# PRKCQ (Protein kinase C theta type) in Homo sapiens

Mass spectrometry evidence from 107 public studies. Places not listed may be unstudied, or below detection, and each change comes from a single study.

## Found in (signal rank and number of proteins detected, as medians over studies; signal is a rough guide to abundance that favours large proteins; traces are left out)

HEL92.1.7 cells: no. 610 of 5800 (1 study)
blood platelets: no. 790 of 2600 (4 studies, 650 to 1000)
UT-7 cells: no. 1300 of 5900 (1 study)
KG-1a cells: no. 1300 of 6000 (1 study)
memory T cells: no. 1400 of 5500 (1 study)
CD4+CCR6+ T cells: no. 1400 of 5000 (1 study)
T-ALL cells: no. 1800 of 7500 (1 study)
platelets: no. 1200 of 3500 (5 studies, 770 to 1500)
naive T cells: no. 1600 of 5400 (1 study)
activated CD4+ T cells: no. 1300 of 3400 (1 study)
SET-2 cells: no. 1900 of 5900 (1 study)
D283 Med cells: no. 2500 of 9600 (1 study)
skeletal muscle: no. 1700 of 4400 (4 studies, 1400 to 2000)
urothelial cells: no. 2300 of 7500 (1 study)
urothelial cells (Homo sapiens with BK polyomavirus): no. 2300 of 7500 (1 study)
LOUCY cells: no. 1700 of 3600 (1 study)
soleus muscle: no. 1700 of 3600 (1 study)
type 2 skeletal muscle fibers: no. 1200 of 1900 (1 study)
blastocyst: no. 2200 of 5800 (1 study)
induced regulatory T cells: no. 1700 of 3500 (1 study)
MOLT-4 cells: no. 2200 of 5600 (2 studies, 1900 to 2500)
HEK293 Flp-In cells: no. 2700 of 8400 (1 study)
KG-1 cells: no. 2400 of 6000 (1 study)
MOLM-13 cells: no. 2000 of 3800 (1 study)
PEER cells: no. 1900 of 3400 (1 study)
CD4+ T cells: no. 2900 of 7700 (2 studies, 1500 to 4200)
germinal vesicle oocytes: no. 2600 of 6000 (1 study)
Jurkat cells: no. 2800 of 7100 (10 studies, middle half 2500 to 3100)
2-cell embryo: no. 2600 of 6100 (1 study)
CCRF-CEM cells: no. 2100 of 3600 (1 study)
renal proximal tubular epithelial cells (Homo sapiens with BK polyomavirus): no. 3000 of 7500 (1 study)
renal proximal tubular epithelial cells: no. 3000 of 7500 (1 study)
OE19 cells: no. 2000 of 3200 (1 study)
KBM-7 cells: no. 3100 of 7500 (1 study)
proximal tubular epithelial cells: no. 2800 of 6400 (1 study)
T cells: no. 2600 of 5100 (3 studies, 2300 to 3300)
TEX cells: no. 3000 of 6800 (1 study)
HSB-2 cells: no. 2100 of 3300 (1 study)
CD8+ CAR-T cells: no. 3000 of 6400 (1 study)
regulatory T cells: no. 2100 of 3100 (1 study)
embryoid bodies: no. 3700 of 9500 (1 study)
ALL-SIL cells: no. 2200 of 3300 (1 study)
peripheral blood mononuclear cells: no. 3100 of 6300 (3 studies, 1200 to 3200)
ovarian clear cell carcinoma cells: no. 3200 of 6100 (1 study)
mobilized peripheral blood CD34+ cells: no. 3900 of 8300 (1 study)
embryonic stem cells: no. 3600 of 7100 (2 studies, 3300 to 3800)
CD34+ hematopoietic stem/progenitor cells: no. 3600 of 7000 (1 study)
K562 cells: no. 3800 of 7300 (13 studies, middle half 3100 to 4200)
H460 cells: no. 3600 of 6500 (1 study)
ME-1 cells: no. 3400 of 5800 (1 study)
MEG-01 cells: no. 3900 of 7300 (2 studies, 3600 to 4200)
U937 cells: no. 4100 of 7300 (1 study)
CD4+ CAR-T cells: no. 3400 of 5100 (1 study)
white matter: no. 4100 of 6900 (1 study)
head and neck squamous cell carcinoma tumor: no. 4800 of 9200 (1 study)
leukemic stem/progenitor cells: no. 4400 of 7800 (1 study)
iPSC-derived dopaminergic neurons: no. 4900 of 8800 (1 study)
retinal pigment epithelium: no. 4400 of 7100 (1 study)
induced pluripotent stem cells: no. 4600 of 7600 (2 studies, 3900 to 5200)
trophectoderm-like cells: no. 5000 of 8600 (1 study)
NALM-6 cells: no. 4900 of 8100 (1 study)
DAOY cells: no. 4700 of 7000 (1 study)
articular chondrocytes: no. 4900 of 7200 (1 study)
RKO cells: no. 4800 of 7000 (1 study)
A549 cells (Homo sapiens with Influenza A virus): no. 5400 of 8600 (1 study)
MDA-MB-468 cells: no. 6300 of 11000 (1 study)
U2OS cells: no. 5700 of 8700 (1 study)
HEK293 cells: no. 5800 of 8700 (3 studies, 2300 to 6200)
KYSE-270 cells: no. 5700 of 8300 (1 study)
prefrontal cortex: no. 5800 of 8500 (1 study)
kidney tubular epithelial cells: no. 6100 of 9200 (1 study)

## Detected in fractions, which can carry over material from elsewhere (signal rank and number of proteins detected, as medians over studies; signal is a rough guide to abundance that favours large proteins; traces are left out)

Jurkat cells, extracellular vesicles: no. 670 of 4100 (2 studies, 260 to 1100)
retinal pigment epithelium, mitochondria-enriched fraction: no. 1200 of 4100 (1 study)

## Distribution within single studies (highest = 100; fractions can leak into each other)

haematopoietic and lymphoid cancer cell lines 100, skin cancer cell lines 59, breast cancer cell lines 55, large intestine cancer cell lines 49, down to thyroid cancer cells 14
embryonic stem cells 100, embryoid bodies 36, foreskin fibroblasts 22
HEL92.1.7 cells 100, UT-7 cells 41, KG-1a cells 40, SET-2 cells 23, down to EOL-1 cells 1
TALL-104 cells 100, COG-LL-317 cells 83, PEER cells 75, CCRF-CEM cells 74, down to MN-60 cells 12
Jurkat cells 100, CAL-33 cells 15, HEK293T cells 12, SK-N-AS cells 10
Jurkat cells 100, K562 cells 46, NCI-H2030 cells 27, LPS141 cells 13, down to A431 cells 10
MOLM-16 cells 100, K562 cells 95, NOMO-1 cells 13
fractions of HEK293T cells: microsomes 100, SEC61b-positive ER membrane vesicles 40, whole 30

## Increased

CD34-positive hematopoietic stem cells from mobilized peripheral blood of healthy donors, expanded in vitro | 14 days on 2D polystyrene vs day 0 | 1.7-fold (n=4)
CD34-positive hematopoietic stem cells from mobilized peripheral blood of healthy donors, expanded in vitro | 14 days on 3D PDMS scaffolds vs day 0 | 1.7-fold (n=4)
human Ff-I01 iPSCs differentiated into hepatocyte-like cells in 2D culture | day 4 of differentiation vs day 0 iPSCs | 1.7-fold (n=2)
human Ff-I01 iPSCs differentiated into hepatocyte-like cells in 2D culture | day 7 of differentiation vs day 0 iPSCs | 2.2-fold (n=3)
human SU-DHL-6 diffuse large B cell lymphoma cells | EZH2 inhibitor vs DMSO | 1.8-fold (n=4)

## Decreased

cultured human cells | FBL knockdown vs scrambled control, 48 h | 1.4-fold (n=3)
embryoid bodies differentiated from human hi12 iPSCs vs human hi12 induced pluripotent stem cells | embryoid bodies vs iPSCs | 3.1-fold (n=3)
embryoid bodies differentiated from human H9 embryonic stem cells vs human H9 embryonic stem cells | embryoid body differentiation vs undifferentiated stem cells | 2.8-fold (n=3)
embryoid bodies differentiated from human HS980 embryonic stem cells vs human HS980 embryonic stem cells | embryoid body differentiation vs undifferentiated stem cells | 1.6-fold (n=3)
human HEK293T cells | miR-34a vs negative control siRNA | 1.4-fold (n=5)
human HEK293T cells | abasic-modified miR-34a vs negative control siRNA | 1.4-fold (n=5)
human hiPSC-derived Ngn2-induced neurons vs human hiPSCs | Ngn2-induced neurons (18 days) vs hiPSCs | 2.6-fold (n=2)
H9 human embryonic stem cells differentiating into induced neurons by NGN2 induction | day 2 vs day 0 of neuronal differentiation | 1.3-fold (n=2)
H9 human embryonic stem cells differentiating into induced neurons by NGN2 induction | day 4 vs day 0 of neuronal differentiation | 1.8-fold (n=2)
H9 human embryonic stem cells differentiating into induced neurons by NGN2 induction | day 6 vs day 0 of neuronal differentiation | 2.4-fold (n=2)
H9 human embryonic stem cells differentiating into induced neurons by NGN2 induction | day 8 vs day 0 of neuronal differentiation | 2.6-fold (n=2); this study has 2 more such comparisons
human iPSC-derived cells carrying doxycycline-inducible NGN2, cultured feeder-free | day 7 of neuronal induction vs undifferentiated iPSCs | quantified only in iPSC (n=3)
human KOLF2.1J iPSCs differentiated into neurons in culture | day 3 of neuronal differentiation vs undifferentiated iPSCs | 2.4-fold (n=5)
human KOLF2.1J iPSCs differentiated into neurons in culture | day 7 of neuronal differentiation vs undifferentiated iPSCs | quantified only in day 0 (n=5)
human KOLF2.1J iPSCs differentiated into neurons in culture | day 10 of neuronal differentiation vs undifferentiated iPSCs | quantified only in day 0 (n=5)
human KOLF2.1J iPSCs differentiated into neurons in culture | day 14 of neuronal differentiation vs undifferentiated iPSCs | quantified only in day 0 (n=5)
human KOLF2.1J iPSCs differentiated into neurons in culture | day 21 of neuronal differentiation vs undifferentiated iPSCs | quantified only in day 0 (n=5)
human Ff-I01 iPSCs differentiated into hepatocyte-like cells in 2D culture | day 21 of differentiation vs day 0 iPSCs | 2-fold (n=3)
human K562 cells with SNORD98 gene inactivated | PMA vs untreated, in SNORD98-inactivated cells | quantified only in SNORD98 KO untreated (n=4)
human MCF7 breast cancer cells | long-term estrogen-deprived (LTED) vs parental, both serum-starved and unstimulated | quantified only in parental 0 min (n=3)
human induced pluripotent stem cell-derived retinal pigment epithelium monolayers | 12 h after enzymatic dissociation vs undissociated monolayer | 1.5-fold (n=3)
in vitro stimulated primary human T cells | chronic vs acute stimulation at day 6 | 1.8-fold (n=3)
in vitro stimulated primary human T cells | chronic vs acute stimulation at day 8 | 2.5-fold (n=3)
human naive pluripotent stem cells differentiated in 2D culture toward trophectoderm | 2% DMSO vs N2B27 medium without DMSO | 1.7-fold

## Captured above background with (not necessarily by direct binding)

RNA-binding protein pull-downs from human Jurkat T cells co-incubated with EVs from RBE cells | EV RNA-tagged pull-down vs control, 3 h co-incubation | 4.9-fold (n=3)
RNA-binding protein pull-downs from human Jurkat T cells co-incubated with EVs from RBE cells | EV RNA-tagged pull-down vs control, 5 h co-incubation | 4.5-fold (n=3)

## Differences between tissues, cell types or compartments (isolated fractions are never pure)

Homo sapiens CD4+ T cells | nucleus vs cytosol, resting cells | 4.9-fold lower (n=3)
Homo sapiens CD4+ T cells | membrane/organelle fraction vs cytosol, resting cells | 3.1-fold lower (n=3)
Homo sapiens | foreskin fibroblasts vs H9 embryonic stem cells | 4.1-fold lower (n=3)
human HEK293T cells expressing cleavable epitope-tagged SEC61b | microsomes vs cell lysate | 2.9-fold higher (n=3)
extracellular vesicles from conditioned medium of human Jurkat cells | 100,000 g pellet vs 10,000 g pellet | 1.8-fold higher (n=3)

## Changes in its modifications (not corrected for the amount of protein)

S323 phosphorylation (Q04759): human A549 cells | HBSS starvation (1 h) vs fed DMEM | 2.6-fold higher (n=6)
S323 phosphorylation (Q04759): human BL-2 Burkitt lymphoma cells | 30 min anti-IgM stimulation vs unstimulated, both with DMSO solvent | 1.8-fold higher (n=2)
S323 phosphorylation (Q04759): human ML-1 cells | 10% serum (10 min) vs untreated | 3.1-fold higher (n=4)
S370 phosphorylation (Q04759): human BL-2 Burkitt lymphoma cells | 30 min anti-IgM stimulation vs unstimulated, both with DMSO solvent | 4.1-fold higher (n=2)
S640 phosphorylation (A0A087X0I9): human pluripotent stem cells differentiating into cerebral organoids | 4 days vs 0 min of differentiation | 1.7-fold lower (n=4)
S640 phosphorylation (A0A087X0I9): human pluripotent stem cells differentiating into cerebral organoids | 8 days vs 0 min of differentiation | 1.5-fold lower (n=4)
S657 phosphorylation (Q04759): human BL-2 Burkitt lymphoma cells | 30 min anti-IgM stimulation vs unstimulated, both with DMSO solvent | 2.5-fold higher (n=2)
S676 phosphorylation (Q04759): human Jurkat T cells | activation for 6 h vs unstimulated | 4.6-fold lower (n=3)
S676 phosphorylation (Q04759): human Jurkat T cells | activation for 18 h vs unstimulated | 2.7-fold lower (n=3)
S685 phosphorylation (Q04759): human BL-2 Burkitt lymphoma cells | 30 min anti-IgM stimulation vs unstimulated, both with DMSO solvent | 1.9-fold higher (n=2)
S685 phosphorylation (Q04759): washed blood platelets from healthy adult volunteers | CRP-XL (10 µg/ml, 5 min) vs resting | 3.3-fold higher (n=5)
S685 phosphorylation (Q04759): human ML-1 cells | 10% serum (10 min) vs untreated | 10-fold higher (n=4)
S695 phosphorylation (Q04759): washed blood platelets from healthy adult volunteers | CRP-XL (10 µg/ml, 5 min) vs resting | 1.3-fold lower (n=5)
T538 phosphorylation (Q04759): washed blood platelets from healthy adult volunteers | CRP-XL (10 µg/ml, 5 min) vs resting | 1.5-fold lower (n=5)